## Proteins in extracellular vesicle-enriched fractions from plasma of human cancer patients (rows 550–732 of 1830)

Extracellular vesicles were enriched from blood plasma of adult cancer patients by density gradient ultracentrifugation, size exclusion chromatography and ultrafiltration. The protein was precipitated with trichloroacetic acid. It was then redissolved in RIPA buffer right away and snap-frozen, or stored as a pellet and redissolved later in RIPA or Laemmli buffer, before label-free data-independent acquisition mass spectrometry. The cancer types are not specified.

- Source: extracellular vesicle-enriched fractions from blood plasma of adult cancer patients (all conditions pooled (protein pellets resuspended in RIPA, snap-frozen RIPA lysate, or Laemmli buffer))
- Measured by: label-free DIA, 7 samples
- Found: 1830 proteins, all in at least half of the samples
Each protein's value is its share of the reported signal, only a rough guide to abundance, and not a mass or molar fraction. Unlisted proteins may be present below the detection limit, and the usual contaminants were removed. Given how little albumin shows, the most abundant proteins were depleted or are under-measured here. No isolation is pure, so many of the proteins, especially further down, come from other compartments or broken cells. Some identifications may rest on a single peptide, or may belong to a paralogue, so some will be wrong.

| gene name | protein id | protein name | amount (ppm) |
| --- | --- | --- | --- |
| DEF6 | Q9H4E7 | Differentially expressed in FDCP 6 homolog | 86 |
| RAB32 | Q13637 | Ras-related protein Rab-32 | 86 |
| MIF | P14174 | Macrophage migration inhibitory factor | 85 |
| LAMB1 | P07942 | Laminin subunit beta-1 | 85 |
| MUC1 | P15941 | Mucin-1 | 85 |
| BCAP31 | P51572 | B-cell receptor-associated protein 31 | 85 |
| CYSTM1 | Q9H1C7 | Cysteine-rich and transmembrane domain-containing protein 1 | 84 |
| ARHGDIA | P52565 | Rho GDP-dissociation inhibitor 1 | 84 |
| NCSTN | Q92542 | Nicastrin | 84 |
| ARHGAP18 | Q8N392 | Rho GTPase-activating protein 18 | 84 |
| EEF1A1/EEF1A1P5 | P68104 | Elongation factor 1-alpha 1 | 84 |
| COL12A1 | Q99715 | Collagen alpha-1(XII) chain | 84 |
| MMP9 | P14780 | Matrix metalloproteinase-9 | 84 |
| ARF4 | P18085 | ADP-ribosylation factor 4 | 84 |
| P4HB | P07237 | Protein disulfide-isomerase | 83 |
| RAB5B | P61020 | Ras-related protein Rab-5B | 83 |
| HSPA7 | P48741 | Putative heat shock 70 kDa protein 7 | 83 |
| ARPC1B | O15143 | Actin-related protein 2/3 complex subunit 1B | 82 |
| RAB1A | P62820 | Ras-related protein Rab-1A | 82 |
| SNX3 | O60493 | Sorting nexin-3 | 81 |
| TUBA8 | Q9NY65 | Tubulin alpha-8 chain | 81 |
| CAPZA1 | P52907 | F-actin-capping protein subunit alpha-1 | 80 |
| PDGFB | P01127 | Platelet-derived growth factor subunit B | 80 |
| BPGM | P07738 | Bisphosphoglycerate mutase | 80 |
| DNM2 | P50570 | Dynamin-2 | 79 |
| CTTN | Q14247 | Src substrate cortactin | 79 |
| RAB13 | P51153 | Ras-related protein Rab-13 | 79 |
| CALD1 | Q05682 | Caldesmon | 79 |
| MAOB | P27338 | Amine oxidase [flavin-containing] B | 79 |
| INHBC | P55103 | Inhibin beta C chain | 78 |
| CD44 | P16070 | CD44 antigen | 78 |
| GC | P02774 | Vitamin D-binding protein | 78 |
| PPP1CA | P62136 | Serine/threonine-protein phosphatase PP1-alpha catalytic subunit | 78 |
| LCN2 | P80188 | Neutrophil gelatinase-associated lipocalin | 78 |
| ARF6 | P62330 | ADP-ribosylation factor 6 | 78 |
| FHL1 | Q13642 | Four and a half LIM domains protein 1 | 78 |
| ATP6V0A1 | Q93050 | V-type proton ATPase 116 kDa subunit a 1 | 78 |
| CD177 | Q8N6Q3 | CD177 antigen | 78 |
| DERA | Q9Y315 | Deoxyribose-phosphate aldolase | 78 |
| PCMT1 | P22061 | Protein-L-isoaspartate(D-aspartate) O-methyltransferase | 77 |
| IGLV2-18 | A0A075B6J9 | Immunoglobulin lambda variable 2-18 | 77 |
| ALDOC | P09972 | Fructose-bisphosphate aldolase C | 77 |
| CHMP2A | O43633 | Charged multivesicular body protein 2a | 77 |
| HAPLN3 | Q96S86 | Hyaluronan and proteoglycan link protein 3 | 77 |
| RNH1 | P13489 | Ribonuclease inhibitor | 77 |
| ABCA1 | O95477 | Phospholipid-transporting ATPase ABCA1 | 77 |
| PPIF | P30405 | Peptidyl-prolyl cis-trans isomerase F, mitochondrial | 77 |
| PPP1R14A | Q96A00 | Protein phosphatase 1 regulatory subunit 14A | 77 |
| SEPTIN2 | Q15019 | Septin-2 | 77 |
| CD59 | P13987 | CD59 glycoprotein | 77 |
| DSTN | P60981 | Destrin | 76 |
| PIP4K2A | P48426 | Phosphatidylinositol 5-phosphate 4-kinase type-2 alpha | 76 |
| ADD1 | P35611 | Alpha-adducin | 76 |
| CYB5R3 | P00387 | NADH-cytochrome b5 reductase 3 | 75 |
| SLC43A1 | O75387 | Large neutral amino acids transporter small subunit 3 | 75 |
| SELP | P16109 | P-selectin | 75 |
| MGAT1 | P26572 | Alpha-1,3-mannosyl-glycoprotein 2-beta-N-acetylglucosaminyltransferase | 75 |
| RAB35 | Q15286 | Ras-related protein Rab-35 | 75 |
| CNN2 | Q99439 | Calponin-2 | 75 |
| S100A6 | P06703 | Protein S100-A6 | 75 |
| HPSE | Q9Y251 | Heparanase | 75 |
| CR1 | P17927 | Complement receptor type 1 | 75 |
| EPB41L3 | Q9Y2J2 | Band 4.1-like protein 3 | 75 |
| MDH1 | P40925 | Malate dehydrogenase, cytoplasmic | 75 |
| RENBP | P51606 | N-acylglucosamine 2-epimerase | 75 |
| SLC3A2 | P08195 | Amino acid transporter heavy chain SLC3A2 | 74 |
| CORO1C | Q9ULV4 | Coronin-1C | 74 |
| DSP | P15924 | Desmoplakin | 74 |
| BROX | Q5VW32 | BRO1 domain-containing protein BROX | 74 |
| LRG1 | P02750 | Leucine-rich alpha-2-glycoprotein | 74 |
| CCT7 | Q99832 | T-complex protein 1 subunit eta | 74 |
| IGKV1D-33/IGKV1-33 | P01593 | Immunoglobulin kappa variable 1D-33 | 74 |
| ENDOD1 | O94919 | Endonuclease domain-containing 1 protein | 74 |
| IDH2 | P48735 | Isocitrate dehydrogenase [NADP], mitochondrial | 73 |
| ICAM1 | P05362 | Intercellular adhesion molecule 1 | 73 |
| CD63 | P08962 | CD63 antigen | 73 |
| SPP2 | Q13103 | Secreted phosphoprotein 24 | 73 |
| GABARAPL2 | P60520 | Gamma-aminobutyric acid receptor-associated protein-like 2 | 73 |
| AP1G1 | O43747 | AP-1 complex subunit gamma-1 | 73 |
| CPNE3 | O75131 | Copine-3 | 73 |
| CD109 | Q6YHK3 | CD109 antigen | 73 |
| PTGFRN | Q9P2B2 | Prostaglandin F2 receptor negative regulator | 72 |
| PSTPIP2 | Q9H939 | Proline-serine-threonine phosphatase-interacting protein 2 | 72 |
| UBE2V1 | Q13404 | Ubiquitin-conjugating enzyme E2 variant 1 | 72 |
| GYPC | P04921 | Glycophorin-C | 72 |
| ESD | P10768 | S-formylglutathione hydrolase | 72 |
| SOD2 | P04179 | Superoxide dismutase [Mn], mitochondrial | 72 |
| CLCN3 | P51790 | H(+)/Cl(-) exchange transporter 3 | 72 |
| CNDP2 | Q96KP4 | Cytosolic non-specific dipeptidase | 71 |
| PSMB4 | P28070 | Proteasome subunit beta type-4 | 71 |
| CCT4 | P50991 | T-complex protein 1 subunit delta | 71 |
| SLK | Q9H2G2 | STE20-like serine/threonine-protein kinase | 70 |
| KEL | P23276 | Kell blood group glycoprotein | 70 |
| CCT5 | P48643 | T-complex protein 1 subunit epsilon | 69 |
| SELENBP1 | Q13228 | Methanethiol oxidase | 69 |
| RIPOR2 | Q9Y4F9 | Rho family-interacting cell polarization regulator 2 | 69 |
| ARHGAP1 | Q07960 | Rho GTPase-activating protein 1 | 69 |
| ANXA4 | P09525 | Annexin A4 | 68 |
| IDH1 | O75874 | Isocitrate dehydrogenase [NADP] cytoplasmic | 68 |
| PGLYRP2 | Q96PD5 | N-acetylmuramoyl-L-alanine amidase | 68 |
| FPR1 | P21462 | fMet-Leu-Phe receptor | 68 |
| RAB8A | P61006 | Ras-related protein Rab-8A | 68 |
| RAB6A | P20340 | Ras-related protein Rab-6A | 67 |
| PTPN6 | P29350 | Tyrosine-protein phosphatase non-receptor type 6 | 67 |
| IGKV1D-13/IGKV1-13 | A0A0B4J2D9 | Immunoglobulin kappa variable 1D-13 | 67 |
| PACSIN2 | Q9UNF0 | Protein kinase C and casein kinase substrate in neurons protein 2 | 67 |
| PXDN | Q92626 | Peroxidasin homolog | 67 |
| PSMA2 | P25787 | Proteasome subunit alpha type-2 | 67 |
| PRKG2 | Q13237 | cGMP-dependent protein kinase 2 | 67 |
| RPL27 | P61353 | Large ribosomal subunit protein eL27 | 67 |
| ITGA1 | P56199 | Integrin alpha-1 | 66 |
| HLA-E | P13747 | HLA class I histocompatibility antigen, alpha chain E | 66 |
| COL4A2 | P08572 | Collagen alpha-2(IV) chain | 66 |
| SLC30A1 | Q9Y6M5 | Proton-coupled zinc antiporter SLC30A1 | 66 |
| MYL9 | P24844 | Myosin regulatory light polypeptide 9 | 66 |
| MT-CO2 | P00403 | Cytochrome c oxidase subunit 2 | 66 |
| CXCR2 | P25025 | C-X-C chemokine receptor type 2 | 66 |
| PNPLA8 | Q9NP80 | Calcium-independent phospholipase A2-gamma | 66 |
| NCKAP1L | P55160 | Nck-associated protein 1-like | 65 |
| SULT1A1 | P50225 | Sulfotransferase 1A1 | 65 |
| TGM2 | P21980 | Protein-glutamine gamma-glutamyltransferase 2 | 65 |
| MANF | P55145 | Mesencephalic astrocyte-derived neurotrophic factor | 65 |
| VDAC3 | Q9Y277 | Non-selective voltage-gated ion channel VDAC3 | 65 |
| HSD17B4 | P51659 | Peroxisomal multifunctional enzyme type 2 | 65 |
| CNP | P09543 | 2',3'-cyclic-nucleotide 3'-phosphodiesterase | 64 |
| MARCKS | P29966 | Myristoylated alanine-rich C-kinase substrate | 64 |
| ATP1B3 | P54709 | Sodium/potassium-transporting ATPase subunit beta-3 | 64 |
| CFB | P00751 | Complement factor B | 64 |
| H3-7 | Q5TEC6 | Histone H3-7 | 64 |
| PPP2R1A | P30153 | Serine/threonine-protein phosphatase 2A 65 kDa regulatory subunit A alpha isoform | 64 |
| TFG | Q92734 | Protein TFG | 64 |
| GGT1 | P19440 | Glutathione hydrolase 1 proenzyme | 63 |
| ZDHHC20 | Q5W0Z9 | Palmitoyltransferase ZDHHC20 | 63 |
| ERBIN | Q96RT1 | Erbin | 63 |
| SLC25A5 | P05141 | ADP/ATP translocase 2 | 63 |
| CLTA | P09496 | Clathrin light chain A | 63 |
| LAMP1 | P11279 | Lysosome-associated membrane glycoprotein 1 | 63 |
| MARCO | Q9UEW3 | Macrophage receptor MARCO | 63 |
| CD34 | P28906 | Hematopoietic progenitor cell antigen CD34 | 63 |
| PTP4A2 | Q12974 | Protein tyrosine phosphatase type IVA 2 | 62 |
| SSR4 | P51571 | Translocon-associated protein subunit delta | 62 |
| MAPRE1 | Q15691 | Microtubule-associated protein RP/EB family member 1 | 62 |
| NDRG1 | Q92597 | Protein NDRG1 | 61 |
| GSR | P00390 | Glutathione reductase, mitochondrial | 61 |
| TCP1 | P17987 | T-complex protein 1 subunit alpha | 61 |
| IGKV1D-16 | P01601 | Immunoglobulin kappa variable 1D-16 | 61 |
| ATP5F1C | P36542 | ATP synthase F(1) complex subunit gamma, mitochondrial | 61 |
| SERPINA4 | P29622 | Kallistatin | 61 |
| CYFIP2 | Q96F07 | Cytoplasmic FMR1-interacting protein 2 | 61 |
| PSMA7 | O14818 | Proteasome subunit alpha type-7 | 61 |
| FGR | P09769 | Tyrosine-protein kinase Fgr | 60 |
| VNN2 | O95498 | Pantetheine hydrolase VNN2 | 60 |
| AK1 | P00568 | Adenylate kinase isoenzyme 1 | 60 |
| ATIC | P31939 | Bifunctional purine biosynthesis protein ATIC | 60 |
| TMEM63A | O94886 | Mechanosensitive cation channel TMEM63A | 60 |
| RAP2C | Q9Y3L5 | Ras-related protein Rap-2c | 60 |
| PLEK | P08567 | Pleckstrin | 60 |
| GRK6 | P43250 | G protein-coupled receptor kinase 6 | 60 |
| IGLV7-43 | P04211 | Immunoglobulin lambda variable 7-43 | 60 |
| PDIA6 | Q15084 | Protein disulfide-isomerase A6 | 59 |
| EFNB1 | P98172 | Ephrin-B1 | 59 |
| ARF5 | P84085 | ADP-ribosylation factor 5 | 59 |
| CD8A | P01732 | T-cell surface glycoprotein CD8 alpha chain | 59 |
| TXNIP | Q9H3M7 | Thioredoxin-interacting protein | 59 |
| DPYSL2 | Q16555 | Dihydropyrimidinase-related protein 2 | 59 |
| MTHFD1 | P11586 | C-1-tetrahydrofolate synthase, cytoplasmic | 59 |
| PDCD6 | O75340 | Programmed cell death protein 6 | 59 |
| DDAH2 | O95865 | Putative hydrolase DDAH2 | 59 |
| CSK | P41240 | Tyrosine-protein kinase CSK | 58 |
| PLEKHO2 | Q8TD55 | Pleckstrin homology domain-containing family O member 2 | 58 |
| WBP2 | Q969T9 | WW domain-binding protein 2 | 58 |
| ACTN4 | O43707 | Alpha-actinin-4 | 57 |
| TYMP | P19971 | Thymidine phosphorylase | 57 |
| CD84 | Q9UIB8 | SLAM family member 5 | 57 |
| LAP3 | P28838 | Cytosol aminopeptidase | 57 |
| MYADM | Q96S97 | Myeloid-associated differentiation marker | 57 |
| VTA1 | Q9NP79 | Vacuolar protein sorting-associated protein VTA1 homolog | 57 |
| TXNL1 | O43396 | Thioredoxin-like protein 1 | 57 |
| GNB4 | Q9HAV0 | Guanine nucleotide-binding protein subunit beta-4 | 57 |
| COX6C | P09669 | Cytochrome c oxidase subunit 6C | 57 |
| SNCA | P37840 | Alpha-synuclein | 56 |
| RNF11 | Q9Y3C5 | RING finger protein 11 | 56 |
| CDH1 | P12830 | Cadherin-1 | 56 |